Title: p-Toluenesulfonic acid

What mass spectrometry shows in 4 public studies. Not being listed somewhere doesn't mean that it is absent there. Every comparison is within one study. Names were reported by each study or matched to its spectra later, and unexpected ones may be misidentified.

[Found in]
- A549 cells (Homo sapiens); 1 study
- A549 cells (Homo sapiens with Rickettsia parkeri); 1 study
- urine (Homo sapiens); 1 study
- blood plasma (Homo sapiens); 1 study

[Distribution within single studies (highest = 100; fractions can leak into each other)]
- Mus musculus: thalamus 100, medulla 72, cerebellum 68, basal ganglia 67, down to hippocampus 33